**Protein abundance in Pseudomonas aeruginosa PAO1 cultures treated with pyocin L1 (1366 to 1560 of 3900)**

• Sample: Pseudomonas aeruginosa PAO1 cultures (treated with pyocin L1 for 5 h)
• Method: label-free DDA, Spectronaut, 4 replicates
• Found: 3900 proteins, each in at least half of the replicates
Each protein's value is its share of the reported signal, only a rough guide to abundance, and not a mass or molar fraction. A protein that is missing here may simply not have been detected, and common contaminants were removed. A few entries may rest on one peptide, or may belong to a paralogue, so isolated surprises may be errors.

| Gene | Name | Abundance (ppm) | Found in |
| --- | --- | --- | --- |
| PA0158 | Probable Resistance-Nodulation-Cell Division (RND) efflux transporter | 110 | 4/4 |
| PA1769 | Putative phosphoenolpyruvate synthase regulatory protein | 110 | 4/4 |
| PA3682 | Isocitrate lyase/phosphoenolpyruvate mutase family protein | 110 | 4/4 |
| PA1470 | Probable short-chain dehydrogenase | 110 | 4/4 |
| PA0127 | Water stress and hypersensitive response domain-containing protein | 110 | 4/4 |
| PA0926 | Uncharacterized protein | 110 | 4/4 |
| apaH | Bis(5'-nucleosyl)-tetraphosphatase, symmetrical | 110 | 4/4 |
| rnc | Ribonuclease 3 | 110 | 4/4 |
| PA1009 | Glycine cleavage system transcriptional repressor | 110 | 4/4 |
| cds1 | L-cysteine desulfhydrase Cds1 | 110 | 4/4 |
| spuF | Spermidine/putrescine import ATP-binding protein PotA | 110 | 4/4 |
| PA0536 | TPM domain-containing protein | 110 | 4/4 |
| cc4 | Cytochrome c4 | 110 | 4/4 |
| gbuA | Guanidinobutyrase | 110 | 4/4 |
| PA5198 | Murein tetrapeptide carboxypeptidase | 110 | 4/4 |
| nirS | Nitrite reductase | 110 | 4/4 |
| PA5108 | Outer membrane protein assembly factor BamE domain-containing protein | 110 | 4/4 |
| PA5234 | Probable oxidoreductase | 110 | 4/4 |
| rppH | RNA pyrophosphohydrolase | 110 | 4/4 |
| rsmB | Ribosomal RNA small subunit methyltransferase B | 110 | 4/4 |
| PA0604 | Probable binding protein component of ABC transporter | 110 | 4/4 |
| miaB | tRNA-2-methylthio-N(6)-dimethylallyladenosine synthase | 100 | 4/4 |
| era | GTPase Era | 100 | 4/4 |
| dctP | C4-dicarboxylate-binding periplasmic protein DctP | 100 | 4/4 |
| rimO | Ribosomal protein uS12 methylthiotransferase RimO | 100 | 4/4 |
| PA1549 | Probable cation-transporting P-type ATPase | 100 | 4/4 |
| PA3675 | DUF4197 domain-containing protein | 100 | 4/4 |
| PA3131 | 2-dehydro-3-deoxy-phosphogluconate aldolase | 100 | 4/4 |
| pilX | Type 4 fimbrial biogenesis protein PilX | 100 | 4/4 |
| trpG | Anthranilate synthase component 2 | 100 | 4/4 |
| mucA | Sigma factor AlgU negative regulatory protein | 100 | 4/4 |
| PA2915 | Metallo-beta-lactamase domain-containing protein | 100 | 4/4 |
| PA4435 | Probable acyl-CoA dehydrogenase | 100 | 4/4 |
| rimP | Ribosome maturation factor RimP | 100 | 4/4 |
| ccoN1 | cytochrome-c oxidase | 100 | 4/4 |
| PA3127 | Bleomycin resistance protein | 100 | 4/4 |
| PA0236 | Probable transcriptional regulator | 100 | 4/4 |
| PA3924 | Probable medium-chain acyl-CoA ligase | 100 | 4/4 |
| PA5027 | UspA domain-containing protein | 100 | 4/4 |
| PA5303 | RidA family protein | 100 | 4/4 |
| PA4326 | Lipoprotein | 100 | 4/4 |
| PA1994 | Glycolipid-binding domain-containing protein | 100 | 4/4 |
| PA1036 | Uncharacterized protein | 100 | 4/4 |
| PA5376 | Probable ATP-binding component of ABC transporter | 100 | 4/4 |
| PA3084 | DUF2797 domain-containing protein | 100 | 4/4 |
| purN | Phosphoribosylglycinamide formyltransferase | 100 | 4/4 |
| PA1667 | Type VI secretion system baseplate subunit TssK | 100 | 4/4 |
| PA3023 | Probable lipid kinase YegS-like | 100 | 4/4 |
| dinG | ATP-dependent DNA helicase DinG | 100 | 4/4 |
| PA5136 | Exo-alpha-sialidase | 100 | 4/4 |
| PA5153 | Amino acid (Lysine/arginine/ornithine/histidine/octopine) ABC transporter periplasmic binding protein | 100 | 4/4 |
| PA5052 | SPOR domain-containing protein | 100 | 4/4 |
| flgE | Flagellar hook protein FlgE | 100 | 4/4 |
| PA3921 | Probable transcriptional regulator | 100 | 4/4 |
| nrdR | Transcriptional repressor NrdR | 100 | 4/4 |
| ratA | Ribosome association toxin RatA | 100 | 4/4 |
| tsaD | tRNA N6-adenosine threonylcarbamoyltransferase | 100 | 4/4 |
| thrH | Phosphoserine phosphatase ThrH | 100 | 4/4 |
| opdO | Pyroglutatmate porin OpdO | 100 | 4/4 |
| PA2301 | YbaK/aminoacyl-tRNA synthetase-associated domain-containing protein | 100 | 4/4 |
| cpdA | Cyclic AMP (cAMP) Phosphodiesterase, CpdA | 100 | 4/4 |
| PA1832 | Probable protease | 100 | 4/4 |
| PA1624 | Uncharacterized protein PA1624 | 100 | 4/4 |
| PA4369 | LemA family protein | 100 | 4/4 |
| tmk | Thymidylate kinase | 100 | 4/4 |
| PA4675 | Probable TonB-dependent receptor | 100 | 4/4 |
| glnE | Bifunctional glutamine synthetase adenylyltransferase/adenylyl-removing enzyme | 100 | 4/4 |
| PA1746 | Macro domain-containing protein | 100 | 4/4 |
| cheR1 | Chemotaxis protein methyltransferase 1 | 100 | 4/4 |
| PA3415 | Dihydrolipoamide acetyltransferase component of pyruvate dehydrogenase complex | 100 | 4/4 |
| PA3710 | Probable GMC-type oxidoreductase | 100 | 4/4 |
| PA4667 | TPR repeat-containing protein PA4667 | 100 | 4/4 |
| PA2525 | Probable outer membrane protein | 99 | 4/4 |
| blc | Outer membrane lipoprotein Blc | 99 | 4/4 |
| metXS | Homoserine O-succinyltransferase | 99 | 4/4 |
| hisI | Phosphoribosyl-AMP cyclohydrolase | 99 | 4/4 |
| PA0267 | Response regulator | 99 | 4/4 |
| aroE | Shikimate dehydrogenase (NADP(+)) | 98 | 4/4 |
| PA5252 | Probable ATP-binding component of ABC transporter | 98 | 4/4 |
| spdH | Spermidine dehydrogenase, SpdH | 98 | 4/4 |
| PA0943 | Dehydrogenase | 98 | 4/4 |
| queF | NADPH-dependent 7-cyano-7-deazaguanine reductase | 98 | 4/4 |
| fdnG | Formate dehydrogenase-O, major subunit | 98 | 4/4 |
| ccoP1 | Cbb3-type cytochrome c oxidase subunit | 97 | 4/4 |
| mutS | DNA mismatch repair protein MutS | 97 | 4/4 |
| cmoA | Carboxy-S-adenosyl-L-methionine synthase | 97 | 4/4 |
| PA4877 | Rho termination factor N-terminal domain-containing protein | 97 | 4/4 |
| PA5523 | Glutamate-1-semialdehyde 2,1-aminomutase | 97 | 4/4 |
| greB | Transcription elongation factor GreB | 97 | 4/4 |
| gmhA | Phosphoheptose isomerase | 96 | 4/4 |
| PA5515 | DUF3301 domain-containing protein | 96 | 4/4 |
| PA3785 | Copper chaperone PCu(A)C | 96 | 4/4 |
| eutB | Ethanolamine ammonia-lyase large subunit | 96 | 4/4 |
| PA3440 | SMc04008-like domain-containing protein | 96 | 4/4 |
| PA4069 | dTDP-4-dehydrorhamnose reductase | 96 | 4/4 |
| PA2613 | Replication-associated recombination protein A | 96 | 4/4 |
| arnB | UDP-4-amino-4-deoxy-L-arabinose--oxoglutarate aminotransferase | 96 | 4/4 |
| fpvA | Ferripyoverdine receptor | 96 | 4/4 |
| PA0955 | Lipoprotein | 96 | 4/4 |
| trmB | tRNA (guanine-N(7)-)-methyltransferase | 96 | 4/4 |
| rnt | Ribonuclease T | 96 | 4/4 |
| PA2328 | ABC transporter substrate-binding protein | 96 | 4/4 |
| PA0853 | Probable oxidoreductase | 95 | 4/4 |
| PA2920 | Probable chemotaxis transducer | 95 | 4/4 |
| dnr | Transcriptional regulator Dnr | 95 | 4/4 |
| PA3004 | S-methyl-5'-thioinosine phosphorylase | 95 | 4/4 |
| fimX | FimX | 95 | 4/4 |
| atpE | ATP synthase subunit c | 95 | 4/4 |
| PA3301 | Serine aminopeptidase S33 domain-containing protein | 95 | 4/4 |
| pctC | Methyl-accepting chemotaxis protein PctC | 95 | 4/4 |
| PA4381 | Probable two-component response regulator | 94 | 4/4 |
| PA3688 | Pilin assembly protein | 94 | 4/4 |
| ftnA | Bacterial ferritin | 94 | 4/4 |
| PA0769 | DUF4845 domain-containing protein | 94 | 4/4 |
| PA1027 | aldehyde dehydrogenase (NAD(+)) | 94 | 4/4 |
| prpD | 2-methylcitrate dehydratase | 94 | 4/4 |
| ppkA | non-specific serine/threonine protein kinase | 94 | 4/4 |
| lecA | PA-I galactophilic lectin | 94 | 4/4 |
| PA2692 | Probable transcriptional regulator | 94 | 4/4 |
| PA4140 | FAD-binding PCMH-type domain-containing protein | 93 | 3/4 |
| PA4787 | Probable transcriptional regulator | 93 | 4/4 |
| PA3496 | Leucyl-tRNA synthetase | 93 | 4/4 |
| PA4874 | Phosphate starvation-inducible protein | 93 | 4/4 |
| PA5335 | YicC family protein | 93 | 4/4 |
| PA0550 | Xylose isomerase-like TIM barrel domain-containing protein | 93 | 4/4 |
| argR | HTH-type transcriptional regulator ArgR | 93 | 4/4 |
| PA5438 | Probable transcriptional regulator | 93 | 4/4 |
| PA0354 | Uncharacterized protein | 92 | 4/4 |
| kynA | Tryptophan 2,3-dioxygenase | 92 | 4/4 |
| ccmH | Cytochrome c-type biogenesis protein CcmH | 92 | 4/4 |
| fdhE | Protein FdhE homolog | 92 | 4/4 |
| pdxA | 4-hydroxythreonine-4-phosphate dehydrogenase | 92 | 4/4 |
| mtnD | Acireductone dioxygenase | 92 | 4/4 |
| radA | DNA repair protein RadA | 92 | 4/4 |
| PA1122 | Peptide deformylase | 92 | 4/4 |
| PA4328 | UspA domain-containing protein | 92 | 4/4 |
| mutY | Adenine DNA glycosylase | 92 | 4/4 |
| PA0344 | G domain-containing protein | 92 | 4/4 |
| xcpY | Type II secretion system protein L | 92 | 4/4 |
| PA5195 | Heat shock protein 15 | 91 | 4/4 |
| thiO | Glycine oxidase | 91 | 4/4 |
| PA2002 | Short-chain fatty acid transporter | 91 | 4/4 |
| katB | Catalase | 91 | 4/4 |
| mnmC | tRNA 5-methylaminomethyl-2-thiouridine biosynthesis bifunctional protein MnmC | 91 | 4/4 |
| hprA | Glycerate dehydrogenase | 91 | 4/4 |
| PA4394 | Small-conductance mechanosensitive channel | 91 | 4/4 |
| PA5208 | TIGR00153 family protein | 91 | 4/4 |
| dgt | Probable deoxyguanosinetriphosphate triphosphohydrolase | 91 | 4/4 |
| secG | Protein-export membrane protein SecG | 91 | 4/4 |
| ttcA | tRNA-cytidine(32) 2-sulfurtransferase | 90 | 4/4 |
| coaE | Dephospho-CoA kinase | 90 | 4/4 |
| PA1005 | Putative beta-barrel assembly-enhancing protease | 90 | 4/4 |
| putP | Sodium/proline symporter | 90 | 4/4 |
| mutM | Formamidopyrimidine-DNA glycosylase | 90 | 4/4 |
| PA3950 | Probable ATP-dependent RNA helicase | 90 | 4/4 |
| pslI | PslI | 90 | 4/4 |
| PA3128 | Probable short-chain dehydrogenase | 90 | 4/4 |
| nqrF | Na(+)-translocating NADH-quinone reductase subunit F | 90 | 4/4 |
| pslA | PslA | 90 | 4/4 |
| pilD | Prepilin leader peptidase/N-methyltransferase | 90 | 4/4 |
| PA4476 | TIGR02099 family protein | 89 | 4/4 |
| PA2843 | Phospho-2-dehydro-3-deoxyheptonate aldolase | 89 | 4/4 |
| PA4841 | Uncharacterized Nudix hydrolase PA4841 | 89 | 4/4 |
| phaC1 | Poly(3-hydroxyalkanoic acid) synthase 1 | 89 | 4/4 |
| cobH | Precorrin-8X methylmutase | 89 | 4/4 |
| PA2776 | FAD dependent oxidoreductase domain-containing protein | 89 | 4/4 |
| murG | UDP-N-acetylglucosamine--N-acetylmuramyl-(pentapeptide) pyrophosphoryl-undecaprenol N-acetylglucosamine transferase | 89 | 4/4 |
| algU | RNA polymerase sigma-H factor | 89 | 4/4 |
| PA3213 | Mce/MlaD domain-containing protein | 89 | 4/4 |
| PA0968 | Thioesterase domain-containing protein | 89 | 4/4 |
| PA5299 | Acetyl-CoA hydrolase/transferase C-terminal domain-containing protein | 89 | 4/4 |
| PA3430 | Putative aldolase class 2 protein PA3430 | 89 | 4/4 |
| PA1913 | Uncharacterized protein | 88 | 4/4 |
| queA | S-adenosylmethionine:tRNA ribosyltransferase-isomerase | 88 | 4/4 |
| PA1944 | ATP-grasp domain-containing protein | 88 | 4/4 |
| PA0011 | Probable 2-OH-lauroyltransferase | 88 | 4/4 |
| PA0562 | Probable hydrolase | 88 | 4/4 |
| fgtA | Flagellar glycosyl transferase, FgtA | 88 | 4/4 |
| PA0467 | GST N-terminal domain-containing protein | 87 | 4/4 |
| PA0735 | DUF4824 family protein | 87 | 4/4 |
| PA1857 | DUF808 domain-containing protein | 87 | 4/4 |
| rnhA | Ribonuclease HI | 87 | 4/4 |
| fliN | Flagellar motor switch protein FliN | 87 | 4/4 |
| PA0394 | Pyridoxal phosphate homeostasis protein | 87 | 4/4 |
| piuC | PKHD-type hydroxylase PiuC | 87 | 4/4 |
| queC | 7-cyano-7-deazaguanine synthase | 87 | 4/4 |
| tla3 | Type VI lipase adapter protein Tla3 | 87 | 4/4 |
| pdxB | Erythronate-4-phosphate dehydrogenase | 87 | 4/4 |
| pchA | Salicylate biosynthesis isochorismate synthase | 87 | 4/4 |
| hexR | HTH-type transcriptional regulator HexR | 87 | 4/4 |
| PA2490 | Cupin type-2 domain-containing protein | 87 | 4/4 |
| murU | N-acetylmuramate alpha-1-phosphate uridylyltransferase | 87 | 4/4 |
| dsdA | Probable D-serine dehydratase | 87 | 4/4 |
| PA5378 | ABC-type glycine betaine transport system substrate-binding domain-containing protein | 87 | 4/4 |
| iscU | Iron-sulfur cluster assembly scaffold protein IscU | 86 | 4/4 |